## Mus musculus Rnf121 E3 ubiquitin ligase Rnf121

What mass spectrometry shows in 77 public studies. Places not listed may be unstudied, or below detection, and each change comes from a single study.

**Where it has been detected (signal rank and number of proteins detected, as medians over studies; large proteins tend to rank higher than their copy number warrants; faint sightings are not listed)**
- 2-cell embryo: no. 760 of 2200 (1 study)
- MII oocytes: no. 830 of 2300 (1 study)
- 8-cell embryo: no. 1100 of 2400 (1 study)
- 1-cell embryo: no. 1300 of 2500 (1 study)
- 4-cell embryo: no. 1200 of 2000 (1 study)
- calvarial osteoblasts: no. 2000 of 4800 (1 study)
- hepatoma cells: no. 2800 of 8600 (1 study)
- brain endothelial cells: no. 2300 of 5500 (3 studies, 2200 to 4000)
- pancreatic islets: no. 2900 of 8500 (2 studies, 2000 to 3700)
- round spermatids: no. 2300 of 5200 (1 study)
- granulosa cells: no. 1800 of 3200 (1 study)
- liver-recruited macrophages: no. 2300 of 4600 (1 study)
- B16 cells: no. 2800 of 5600 (1 study)
- epididymal white adipose tissue: no. 2800 of 5300 (2 studies, 2300 to 3300)
- skin fibroblasts: no. 2800 of 5400 (1 study)
- gastric epithelial cells: no. 2600 of 4400 (1 study)
- kidney glomerulus: no. 3800 of 8800 (1 study)
- embryonic fibroblasts: no. 3400 of 6700 (5 studies, 2800 to 4600)
- spinal cord neural stem cells: no. 3100 of 5400 (1 study)
- testis: no. 3100 of 5200 (1 study)
- primary neurons: no. 4200 of 9200 (1 study)
- small intestine: no. 3600 of 6900 (1 study)
- LLC cells: no. 3300 of 5500 (1 study)
- liver: no. 3700 of 6600 (8 studies, middle half 3400 to 4800)
- CD4+ T cells: no. 4000 of 7500 (2 studies, 4000 to 4100)
- gonadal white adipocytes: no. 4100 of 7600 (1 study)
- small intestine epithelium: no. 3300 of 4900 (1 study)
- fibroblasts: no. 4300 of 7900 (1 study)
- retina: no. 4000 of 6700 (2 studies, 3400 to 4700)
- spinal cord stem cell cultures: no. 4400 of 7700 (1 study)
- intestinal epithelial cells: no. 4300 of 7300 (1 study)
- kidney: no. 4100 of 6600 (3 studies, 3400 to 4800)
- Th2 cells: no. 4300 of 7100 (1 study)
- CD8+ T cells: no. 4300 of 7100 (3 studies, 3900 to 4600)
- bone marrow-derived macrophages: no. 4100 of 6400 (2 studies, 4000 to 4200)
- brown adipose tissue: no. 4500 of 7000 (2 studies, 3700 to 5200)
- microglia: no. 4500 of 7000 (1 study)
- subcutaneous adipose tissue: no. 5100 of 8700 (1 study)
- cortical astrocytes: no. 4400 of 6500 (1 study)
- intestine: no. 4900 of 8000 (1 study)
- neural progenitor cells: no. 4400 of 6300 (1 study)
- colon epithelium (Mus musculus with Citrobacter rodentium): no. 4400 of 6300 (1 study)
- colon epithelial cells: no. 4700 of 6800 (3 studies, 2300 to 5300)
- cultured microglia: no. 4700 of 7000 (1 study)
- visceral adipose tissue: no. 5300 of 8700 (1 study)
- cortical neurons: no. 4800 of 6900 (1 study)
- colon: no. 5400 of 8800 (1 study)
- stomach: no. 5100 of 7700 (1 study)
- lung fibroblasts: no. 4900 of 7100 (1 study)
- thoracic aorta: no. 5300 of 7900 (1 study)
- IMG microglial cells: no. 5700 of 8300 (1 study)
- thalamus: no. 5900 of 8800 (1 study)
- dorsal root ganglion: no. 5900 of 8800 (2 studies, 5100 to 6700)
- lung: no. 6300 of 9400 (2 studies, 5900 to 6800)

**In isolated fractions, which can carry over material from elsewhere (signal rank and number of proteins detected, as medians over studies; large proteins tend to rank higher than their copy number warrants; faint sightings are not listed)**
- brain, extracellular vesicles: no. 980 of 3700 (1 study)

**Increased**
- primary B cells from mouse lymph nodes | activated vs naive | 2.4x (n=3)
- in vitro activated cytotoxic T lymphocytes from mouse, maintained in IL-2 | Usp30 knockout vs wild type, both restimulated with anti-CD3 for 4.5 h | 1.6x (n=4)
- in vitro activated cytotoxic T lymphocytes from mouse, maintained in IL-2 | Usp30 knockout vs wild type, both restimulated with anti-CD3 for 4.5 h plus cycloheximide | 1.6x (n=4)
- mouse embryonic fibroblasts and early iPSC colonies during reprogramming with Yamanaka factors | CYLD-deficient vs wild-type, day 3 of reprogramming | 1.9x (n=3)
- mouse EPP2 pancreatic cancer cells with doxycycline-induced Cas9 | Ctu1 knockout vs control, both with 50 nM rapamycin | 1.6x (n=5)
- mouse EPP2 pancreatic cancer cells with doxycycline-induced Cas9 | Elp3 knockout vs control, both with 50 nM rapamycin | 1.8x (n=5)
- kidney of adult male C57BL/6 mice | sepsis-associated acute kidney injury vs sepsis without kidney injury, both 24 h after LPS | 3.3x (n=6)
- sorted male germ cells from mouse testis | zygotene vs leptotene spermatocytes | 2.5x (n=3)

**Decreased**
- mouse kidney medullary (KM) cells | ethanol vs untreated, in Bbs4 knockout cells | quantified only in Bbs4 KO untreated (n=3)
- liver of male C57BL/6 mice | NPLC0393 vs no NPLC0393, both with CCl4 | 1.8x (n=3)
- sorted male germ cells from mouse testis | early pachytene vs zygotene spermatocytes | 2x (n=3)

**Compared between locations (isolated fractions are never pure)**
- Mus musculus | isolated brain endothelial cells vs full brain tissue | 3.3x higher (n=4)